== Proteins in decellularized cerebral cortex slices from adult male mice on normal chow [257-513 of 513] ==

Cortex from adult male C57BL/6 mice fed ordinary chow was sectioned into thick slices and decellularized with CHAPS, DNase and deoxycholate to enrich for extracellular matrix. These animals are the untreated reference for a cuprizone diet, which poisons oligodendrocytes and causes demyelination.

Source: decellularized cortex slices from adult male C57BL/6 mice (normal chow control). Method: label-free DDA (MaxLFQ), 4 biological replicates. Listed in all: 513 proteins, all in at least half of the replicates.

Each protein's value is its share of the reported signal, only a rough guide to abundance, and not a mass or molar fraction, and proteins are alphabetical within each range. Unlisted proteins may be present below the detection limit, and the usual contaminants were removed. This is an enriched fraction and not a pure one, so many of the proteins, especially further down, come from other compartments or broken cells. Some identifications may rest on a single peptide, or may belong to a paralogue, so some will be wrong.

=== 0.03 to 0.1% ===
- Fscn1 – Fascin | usual location: cytoplasm and cytosol
- Mtco1 – Cytochrome c oxidase subunit 1 | usual location: mitochondrion
- Slc8a1 – Sodium/calcium exchanger 1 | usual location: cell membrane

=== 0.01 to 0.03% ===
- Aak1 – AP2-associated protein kinase 1 | usual location: cell membrane and membrane
- Acly – ATP-citrate synthase | usual location: cytoplasm and cytosol
- Acot7 – Cytosolic acyl coenzyme A thioester hydrolase | usual location: cytoplasm and cytosol
- Adcy9 – Adenylate cyclase type 9 | usual location: cell membrane
- Add1 – Alpha-adducin | usual location: cytoplasm and cytoskeleton
- Ap2a2 – AP-2 complex subunit alpha-2 | usual location: cell membrane and membrane
- Atl1 – Atlastin-1 | usual location: endoplasmic reticulum and Golgi
- Atp6v1c1 – V-type proton ATPase subunit C 1 | usual location: cytoplasmic vesicle and secretory vesicle
- Atp6v1e1 – V-type proton ATPase subunit E 1 | usual location: apical cell membrane and cytoplasmic vesicle
- Atp6v1h – V-type proton ATPase subunit H | usual location: cytoplasmic vesicle and clathrin-coated vesicle membrane
- Atp8a1 – Phospholipid-transporting ATPase IA | usual location: cytoplasmic vesicle and secretory vesicle
- Bdh1 – D-beta-hydroxybutyrate dehydrogenase, mitochondrial | usual location: mitochondrion
- C1qb – Complement C1q subcomponent subunit B | usual location: secreted and cell surface
- C1qc – Complement C1q subcomponent subunit C | usual location: secreted and cell surface
- Cadm2 – Cell adhesion molecule 2 | usual location: cell membrane and synapse
- Cadps – Calcium-dependent secretion activator 1 | usual location: synapse and cytoplasmic vesicle
- Camk2g – Calcium/calmodulin-dependent protein kinase type II subunit gamma | usual location: sarcoplasmic reticulum membrane
- Cct6a – T-complex protein 1 subunit zeta | usual location: cytoplasm
- Cd81 – CD81 antigen | usual location: cell membrane and basolateral cell membrane
- Cisd1 – CDGSH iron-sulfur domain-containing protein 1 | usual location: mitochondrion
- Cntnap2 – Contactin-associated protein-like 2 | usual location: membrane and cell projection
- Coro1a – Coronin-1A | usual location: cytoplasm and cytoskeleton
- Coro2b – Coronin-2B | usual location: cytoplasm and cytoskeleton
- Csnk2a1 – Casein kinase II subunit alpha | usual location: nucleus
- Csnk2b – Casein kinase II subunit beta | usual location: nucleus
- Dclk1 – Serine/threonine-protein kinase DCLK1
- Dctn1 – Dynactin subunit 1 | usual location: cytoplasm and cytoskeleton
- Diras2 – GTP-binding protein Di-Ras2 | usual location: cell membrane
- Dlg2 – Disks large homolog 2 | usual location: cell membrane and postsynaptic density
- Dnm1l – Dynamin-1-like protein | usual location: cytoplasm and cytosol
- Dnm3 – Dynamin-3 | usual location: cytoplasm and cytoskeleton
- Dynll2 – Dynein light chain 2, cytoplasmic | usual location: cytoplasm and cytoskeleton
- Ehd3 – EH domain-containing protein 3 | usual location: recycling endosome membrane and cell membrane
- Erlin2 – Erlin-2 | usual location: endoplasmic reticulum
- Exog – Nuclease EXOG, mitochondrial | usual location: mitochondrion
- Gabra1 – Gamma-aminobutyric acid receptor subunit alpha-1 | usual location: postsynaptic cell membrane and cell membrane
- Gabrb3 – Gamma-aminobutyric acid receptor subunit beta-3 | usual location: postsynaptic cell membrane and cell membrane
- Gatd3 – Glutamine amidotransferase-like class 1 domain-containing protein 3, mitochondrial | usual location: mitochondrion
- Gnas – Guanine nucleotide-binding protein G(s) subunit alpha isoforms short | usual location: cell membrane
- Gpd2 – Glycerol-3-phosphate dehydrogenase, mitochondrial | usual location: mitochondrion
- Gphn – Gephyrin | usual location: postsynaptic cell membrane and cell membrane
- Gpm6b – Neuronal membrane glycoprotein M6-b | usual location: membrane and cell membrane
- Gpr158 – Metabotropic glycine receptor | usual location: cell membrane and postsynaptic cell membrane
- Gria2 – Glutamate receptor 2 | usual location: cell membrane and postsynaptic cell membrane
- H1-0 – Histone H1.0 | usual location: nucleus and chromosome
- H1-5 – Histone H1.5 | usual location: nucleus and chromosome
- Hacd3 – Very-long-chain (3R)-3-hydroxyacyl-CoA dehydratase 3 | usual location: endoplasmic reticulum
- Hapln4 – Hyaluronan and proteoglycan link protein 4 | usual location: secreted and extracellular space
- Hbb-b1 – Hemoglobin subunit beta-1
- Hnrnpa3 – Heterogeneous nuclear ribonucleoprotein A3 | usual location: nucleus
- Idh2 – Isocitrate dehydrogenase [NADP], mitochondrial | usual location: mitochondrion
- Kcna1 – Potassium voltage-gated channel subfamily A member 1 | usual location: cell membrane and cell projection
- Kcna2 – Potassium voltage-gated channel subfamily A member 2 | usual location: cell membrane and membrane
- Kcnab2 – Voltage-gated potassium channel subunit beta-2 | usual location: cytoplasm and membrane
- Kras – GTPase KRas | usual location: cell membrane and endomembrane system
- Lamc1 – Laminin subunit gamma-1 | usual location: secreted and extracellular space
- Lmnb1 – Lamin-B1 | usual location: nucleus
- Lmnb2 – Lamin-B2 | usual location: nucleus
- Map6 – Microtubule-associated protein 6 | usual location: cytoplasm and cytoskeleton
- Mdh2 – Malate dehydrogenase, mitochondrial | usual location: mitochondrion
- Mecp2 – Methyl-CpG-binding protein 2 | usual location: nucleus
- Mpc2 – Mitochondrial pyruvate carrier 2 | usual location: mitochondrion
- Mtatp8 – ATP synthase F(0) complex subunit 8 | usual location: mitochondrion
- Myo18a – Unconventional myosin-XVIIIa | usual location: Golgi and cytoplasm
- Napb – Beta-soluble NSF attachment protein | usual location: membrane
- Ncam2 – Neural cell adhesion molecule 2 | usual location: cell membrane
- Ncdn – Neurochondrin | usual location: cytoplasm and cytosol
- Nckap1 – Nck-associated protein 1 | usual location: cell membrane and cell projection
- Ndufa13 – NADH dehydrogenase [ubiquinone] 1 alpha subcomplex subunit 13 | usual location: mitochondrion and nucleus
- Ndufa5 – NADH dehydrogenase [ubiquinone] 1 alpha subcomplex subunit 5 | usual location: mitochondrion
- Ndufb10 – NADH dehydrogenase [ubiquinone] 1 beta subcomplex subunit 10 | usual location: mitochondrion
- Ndufb8 – NADH dehydrogenase [ubiquinone] 1 beta subcomplex subunit 8, mitochondrial | usual location: mitochondrion
- Ndufs7 – NADH dehydrogenase [ubiquinone] iron-sulfur protein 7, mitochondrial | usual location: mitochondrion
- Ndufs8 – NADH dehydrogenase [ubiquinone] iron-sulfur protein 8, mitochondrial | usual location: mitochondrion
- Negr1 – Neuronal growth regulator 1 | usual location: cell membrane
- Nipsnap2 – Protein NipSnap homolog 2 | usual location: mitochondrion and cytoplasm
- Pacsin1 – Protein kinase C and casein kinase substrate in neurons protein 1 | usual location: cytoplasm and cell projection
- Pafah1b1 – Platelet-activating factor acetylhydrolase IB subunit beta | usual location: cytoplasm and cytoskeleton
- Pclo – Protein piccolo | usual location: presynaptic active zone
- Ppia – Peptidyl-prolyl cis-trans isomerase A | usual location: cytoplasm and secreted
- Ppp1ca – Serine/threonine-protein phosphatase PP1-alpha catalytic subunit | usual location: cytoplasm and nucleus
- Psd3 – PH and SEC7 domain-containing protein 3 | usual location: cell membrane and cell projection
- Ptprd – Receptor-type tyrosine-protein phosphatase delta | usual location: membrane
- Rab1b – Ras-related protein Rab-1B | usual location: cytoplasm and membrane
- Rab21 – Ras-related protein Rab-21 | usual location: endoplasmic reticulum and Golgi
- Rack1 – Small ribosomal subunit protein RACK1 | usual location: cell membrane and cytoplasm
- Ran – GTP-binding nuclear protein Ran | usual location: nucleus and cytoplasm
- Rhoa – Transforming protein RhoA | usual location: cell membrane and cytoplasm
- Rpl12 – Large ribosomal subunit protein uL11 | usual location: cytoplasm
- Rpl18 – Large ribosomal subunit protein eL18 | usual location: cytoplasm and cytosol
- Rpl23a – Large ribosomal subunit protein uL23 | usual location: cytoplasm and nucleus
- Rpl31 – Large ribosomal subunit protein eL31 | usual location: cytoplasm
- Rpl35a – Large ribosomal subunit protein eL33 | usual location: cytoplasm
- Rps14 – Small ribosomal subunit protein uS11 | usual location: cytoplasm and nucleus
- Rps16 – Small ribosomal subunit protein uS9 | usual location: cytoplasm and nucleus
- Rps20 – Small ribosomal subunit protein uS10 | usual location: cytoplasm
- Rps26 – Small ribosomal subunit protein eS26 | usual location: cytoplasm and cytosol
- Rps3a – Small ribosomal subunit protein eS1 | usual location: cytoplasm and nucleus
- Rps8 – Small ribosomal subunit protein eS8 | usual location: cytoplasm and membrane
- Rtn3 – Reticulon-3 | usual location: endoplasmic reticulum and Golgi
- Sacm1l – Phosphatidylinositol-3-phosphatase SAC1 | usual location: endoplasmic reticulum and Golgi
- Samm50 – Sorting and assembly machinery component 50 homolog | usual location: mitochondrion and cytoplasm
- Scn2a – Sodium channel protein type 2 subunit alpha | usual location: cell membrane
- Scn2b – Sodium channel regulatory subunit beta-2 | usual location: cell membrane and cell projection
- Sirpa – Tyrosine-protein phosphatase non-receptor type substrate 1 | usual location: membrane
- Sirt2 – NAD-dependent protein deacetylase sirtuin-2 | usual location: nucleus and cytoplasm
- Slc12a2 – Solute carrier family 12 member 2 | usual location: basolateral cell membrane
- Slc25a18 – Mitochondrial glutamate carrier 2 | usual location: mitochondrion
- Slc2a3 – Solute carrier family 2, facilitated glucose transporter member 3 | usual location: cell membrane and perikaryon
- Slc32a1 – Vesicular inhibitory amino acid transporter | usual location: cytoplasmic vesicle membrane and presynapse
- Slc6a1 – Sodium- and chloride-dependent GABA transporter 1 | usual location: cell membrane and presynapse
- Snap91 – Clathrin coat assembly protein AP180 | usual location: cell membrane and membrane
- Stx12 – Syntaxin-12 | usual location: endosome membrane and Golgi
- Sv2b – Synaptic vesicle glycoprotein 2B | usual location: cytoplasmic vesicle and secretory vesicle
- Syngap1 – Ras/Rap GTPase-activating protein SynGAP | usual location: membrane and synapse
- Syt2 – Synaptotagmin-2 | usual location: cytoplasmic vesicle and secretory vesicle
- Tpi1 – Triosephosphate isomerase | usual location: cytoplasm
- Tppp – Tubulin polymerization-promoting protein | usual location: Golgi and cytoplasm
- Tubb6 – Tubulin beta-6 chain | usual location: cytoplasm and cytoskeleton
- Uqcrq – Cytochrome b-c1 complex subunit 8 | usual location: mitochondrion
- Vamp1 – Vesicle-associated membrane protein 1 | usual location: cytoplasmic vesicle and secretory vesicle
- Vapa – Vesicle-associated membrane protein-associated protein A | usual location: endoplasmic reticulum and cell membrane
- Vcan – Versican core protein | usual location: secreted and extracellular space
- Vcp – Transitional endoplasmic reticulum ATPase | usual location: cytoplasm and cytosol
- Vim – Vimentin | usual location: cytoplasm and cytoskeleton
- Vps35 – Vacuolar protein sorting-associated protein 35 | usual location: cytoplasm and membrane
- Wdr7 – WD repeat-containing protein 7
- Ywhah – 14-3-3 protein eta | usual location: cytoplasm
- Ywhaq – 14-3-3 protein theta | usual location: cytoplasm

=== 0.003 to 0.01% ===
- Actr2 – Actin-related protein 2 | usual location: cytoplasm and cytoskeleton
- Actr3 – Actin-related protein 3 | usual location: cytoplasm and cytoskeleton
- Adam22 – Disintegrin and metalloproteinase domain-containing protein 22 | usual location: cell membrane and cell projection
- Adam23 – Disintegrin and metalloproteinase domain-containing protein 23 | usual location: cell membrane and secreted
- Adgrl1 – Adhesion G protein-coupled receptor L1 | usual location: cell membrane and cell projection
- Afg3l2 – Mitochondrial inner membrane m-AAA protease component AFG3L2 | usual location: mitochondrion
- Aldh3a2 – Aldehyde dehydrogenase family 3 member A2 | usual location: membrane and microsome membrane
- Aldoc – Fructose-bisphosphate aldolase C
- Amph – Amphiphysin | usual location: cytoplasmic vesicle and secretory vesicle
- Apoe – Apolipoprotein E | usual location: secreted and extracellular space
- Apoo – MICOS complex subunit Mic26 | usual location: mitochondrion and endoplasmic reticulum
- Arpc2 – Actin-related protein 2/3 complex subunit 2 | usual location: cytoplasm and cytoskeleton
- Atp5mg – ATP synthase F(0) complex subunit g, mitochondrial | usual location: mitochondrion
- Atp5pd – ATP synthase peripheral stalk subunit d, mitochondrial | usual location: mitochondrion
- Atp6ap1 – V-type proton ATPase subunit S1 | usual location: endoplasmic reticulum and cytoplasmic vesicle
- Baiap2 – BAR/IMD domain-containing adapter protein 2 | usual location: cytoplasm and membrane
- Basp1 – Brain acid soluble protein 1 | usual location: cell membrane and cell projection
- Calr – Calreticulin | usual location: endoplasmic reticulum and cytoplasm
- Camk2d – Calcium/calmodulin-dependent protein kinase type II subunit delta | usual location: cell membrane and sarcolemma
- Cap1 – Adenylyl cyclase-associated protein 1 | usual location: cell membrane
- Capn5 – Calpain-5
- Cdc42 – Cell division control protein 42 homolog | usual location: cell membrane and midbody
- Chchd6 – MICOS complex subunit Mic25 | usual location: mitochondrion
- Ckap4 – Cytoskeleton-associated protein 4 | usual location: endoplasmic reticulum and cell membrane
- Clip2 – CAP-Gly domain-containing linker protein 2 | usual location: cytoplasm and cytoskeleton
- Crocc – Rootletin | usual location: cytoplasm and cytoskeleton
- Cyb5r1 – NADH-cytochrome b5 reductase 1 | usual location: membrane
- Dbn1 – Drebrin | usual location: cytoplasm and cell projection
- Dld – Dihydrolipoyl dehydrogenase, mitochondrial | usual location: mitochondrion and nucleus
- Dnaja2 – DnaJ homolog subfamily A member 2 | usual location: membrane
- Dnajb6 – DnaJ homolog subfamily B member 6 | usual location: cytoplasm and perinuclear region
- Dnajc6 – Auxilin | usual location: cytoplasmic vesicle and clathrin-coated vesicle
- Dpp6 – A-type potassium channel modulatory protein DPP6 | usual location: cell membrane
- Dstn – Destrin
- Efr3b – Protein EFR3 homolog B | usual location: cell membrane and cytoplasm
- Eif4a2 – Eukaryotic initiation factor 4A-II
- Etfa – Electron transfer flavoprotein subunit alpha, mitochondrial | usual location: mitochondrion
- Fasn – Fatty acid synthase | usual location: cytoplasm and melanosome
- Flot2 – Flotillin-2 | usual location: cell membrane and membrane
- Gabrg2 – Gamma-aminobutyric acid receptor subunit gamma-2 | usual location: postsynaptic cell membrane and cell membrane
- Gdap1 – Ganglioside-induced differentiation-associated protein 1 | usual location: mitochondrion and cytoplasm
- Gdi1 – Rab GDP dissociation inhibitor alpha | usual location: cytoplasm and Golgi
- Gja1 – Gap junction alpha-1 protein | usual location: cell membrane and cell junction
- Gnaq – Guanine nucleotide-binding protein G(q) subunit alpha | usual location: cell membrane and Golgi
- Grm2 – Metabotropic glutamate receptor 2 | usual location: cell membrane and synapse
- Grm5 – Metabotropic glutamate receptor 5 | usual location: cell membrane
- Hapln2 – Hyaluronan and proteoglycan link protein 2 | usual location: secreted and extracellular space
- Hnrnpa0 – Heterogeneous nuclear ribonucleoprotein A0 | usual location: nucleus
- Hnrnpa1 – Heterogeneous nuclear ribonucleoprotein A1 | usual location: nucleus and cytoplasm
- Hnrnpl – Heterogeneous nuclear ribonucleoprotein L | usual location: nucleus and nucleoplasm
- Homer1 – Homer protein homolog 1 | usual location: cytoplasm and postsynaptic density
- Hsd17b10 – 3-hydroxyacyl-CoA dehydrogenase type-2 | usual location: mitochondrion
- Iqsec1 – IQ motif and SEC7 domain-containing protein 1 | usual location: cytoplasm and nucleus
- Jup – Junction plakoglobin | usual location: cell junction and adherens junction
- Kif5c – Kinesin heavy chain isoform 5C | usual location: cytoplasm and cytoskeleton
- L1cam – Neural cell adhesion molecule L1 | usual location: cell membrane and cell projection
- Lancl2 – LanC-like protein 2 | usual location: nucleus and cytoplasm
- Lrrc59 – Leucine-rich repeat-containing protein 59 | usual location: microsome membrane and endoplasmic reticulum
- Macf1 – Microtubule-actin cross-linking factor 1, isoforms 1/2/3/4 | usual location: cytoplasm and cytoskeleton
- Map2k1 – Dual specificity mitogen-activated protein kinase kinase 1 | usual location: cytoplasm and cytoskeleton
- Map4 – Microtubule-associated protein 4 | usual location: cytoplasm and cytoskeleton
- Mapk1 – Mitogen-activated protein kinase 1 | usual location: cytoplasm and cytoskeleton
- Mapre3 – Microtubule-associated protein RP/EB family member 3 | usual location: cytoplasm and cytoskeleton
- Mapt – Microtubule-associated protein tau | usual location: cytoplasm and cytosol
- Mff – Mitochondrial fission factor | usual location: mitochondrion and peroxisome
- Mpp2 – MAGUK p55 subfamily member 2 | usual location: cell projection and dendrite
- Mtcl3 – Microtubule cross-linking factor 3 | usual location: membrane
- Mtdh – Protein LYRIC | usual location: endoplasmic reticulum and nucleus
- Mtnd4 – NADH-ubiquinone oxidoreductase chain 4 | usual location: mitochondrion
- Ncl – Nucleolin | usual location: nucleus and nucleolus
- Ndufa8 – NADH dehydrogenase [ubiquinone] 1 alpha subcomplex subunit 8 | usual location: mitochondrion
- Ndufb9 – NADH dehydrogenase [ubiquinone] 1 beta subcomplex subunit 9 | usual location: mitochondrion
- Ndufs5 – NADH dehydrogenase [ubiquinone] iron-sulfur protein 5 | usual location: mitochondrion
- Nrxn1 – Neurexin-1 | usual location: presynaptic cell membrane
- Ociad2 – OCIA domain-containing protein 2 | usual location: endosome and mitochondrion
- Oxct1 – Succinyl-CoA:3-ketoacid coenzyme A transferase 1, mitochondrial | usual location: mitochondrion
- Pde2a – cGMP-dependent 3',5'-cyclic phosphodiesterase | usual location: cytoplasm and mitochondrion
- Pdhx – Pyruvate dehydrogenase protein X component, mitochondrial | usual location: mitochondrion
- Pgk1 – Phosphoglycerate kinase 1 | usual location: cytoplasm and cytosol
- Phyhip – Phytanoyl-CoA hydroxylase-interacting protein
- Pi4ka – Phosphatidylinositol 4-kinase alpha | usual location: cytoplasm and cell membrane
- Plcb1 – 1-phosphatidylinositol 4,5-bisphosphate phosphodiesterase beta-1 | usual location: nucleus and cytoplasm
- Plxna4 – Plexin-A4 | usual location: cell membrane
- Ppp2r1a – Serine/threonine-protein phosphatase 2A 65 kDa regulatory subunit A alpha isoform | usual location: cytoplasm and nucleus
- Prdx1 – Peroxiredoxin-1 | usual location: cytoplasm
- Ptprs – Receptor-type tyrosine-protein phosphatase S | usual location: cell membrane and cell projection
- Pura – Transcriptional activator protein Pur-alpha | usual location: nucleus
- Rab18 – Ras-related protein Rab-18 | usual location: endoplasmic reticulum and Golgi
- Rab35 – Ras-related protein Rab-35 | usual location: cell membrane and membrane
- Rab7a – Ras-related protein Rab-7a | usual location: cytoplasmic vesicle and phagosome membrane
- Rasal1 – RasGAP-activating-like protein 1
- Rhot1 – Mitochondrial Rho GTPase 1 | usual location: mitochondrion
- Rims1 – Regulating synaptic membrane exocytosis protein 1 | usual location: cell membrane and synapse
- Rpl10 – Large ribosomal subunit protein uL16 | usual location: cytoplasm
- Rpl10a – Large ribosomal subunit protein uL1 | usual location: cytoplasm
- Rpl14 – Large ribosomal subunit protein eL14 | usual location: cytoplasm
- Rpl17 – Large ribosomal subunit protein uL22 | usual location: cytoplasm
- Rpl30 – Large ribosomal subunit protein eL30 | usual location: cytoplasm
- Rpl7a – Large ribosomal subunit protein eL8 | usual location: cytoplasm
- Rpn1 – Dolichyl-diphosphooligosaccharide--protein glycosyltransferase subunit 1 | usual location: endoplasmic reticulum
- Rps18 – Small ribosomal subunit protein uS13 | usual location: cytoplasm
- Rps7 – Small ribosomal subunit protein eS7 | usual location: cytoplasm and cytoskeleton
- Rps9 – Small ribosomal subunit protein uS4 | usual location: cytoplasm and nucleus
- Sh3gl2 – Endophilin-A1 | usual location: cytoplasm and membrane
- Slc2a1 – Solute carrier family 2, facilitated glucose transporter member 1 | usual location: cell membrane and photoreceptor inner segment
- Srsf1 – Serine/arginine-rich splicing factor 1 | usual location: cytoplasm and nucleus
- Stx7 – Syntaxin-7 | usual location: early endosome membrane
- Stxbp5 – Syntaxin-binding protein 5 | usual location: cytoplasm and cell membrane
- Syt7 – Synaptotagmin-7 | usual location: cell membrane and presynaptic cell membrane
- Tecr – Very-long-chain enoyl-CoA reductase | usual location: endoplasmic reticulum
- Ttc7b – Tetratricopeptide repeat protein 7B | usual location: cytoplasm and cytosol
- Uba1 – Ubiquitin-like modifier-activating enzyme 1 | usual location: cytoplasm and mitochondrion
- Usp5 – Ubiquitin carboxyl-terminal hydrolase 5 | usual location: cytoplasm and stress granule

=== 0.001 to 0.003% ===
- Agap3 – Arf-GAP with GTPase, ANK repeat and PH domain-containing protein 3 | usual location: cytoplasm
- Agrn – Agrin | usual location: synapse and cell membrane
- Alg2 – Alpha-1,3/1,6-mannosyltransferase ALG2 | usual location: endoplasmic reticulum
- Cct3 – T-complex protein 1 subunit gamma | usual location: cytoplasm
- Ctbp1 – C-terminal-binding protein 1 | usual location: cytoplasm and nucleus
- Dmxl2 – DmX-like protein 2 | usual location: cytoplasmic vesicle and secretory vesicle
- Gna11 – Guanine nucleotide-binding protein subunit alpha-11 | usual location: cell membrane and cytoplasm
- Gria3 – Glutamate receptor 3 | usual location: cell membrane and postsynaptic cell membrane
- Hspa5 – Endoplasmic reticulum chaperone BiP | usual location: endoplasmic reticulum and melanosome
- Lgi3 – Leucine-rich repeat LGI family member 3 | usual location: secreted and cytoplasmic vesicle
- Rpl4 – Large ribosomal subunit protein uL4 | usual location: cytoplasm
- Ryr2 – Ryanodine receptor 2 | usual location: sarcoplasmic reticulum membrane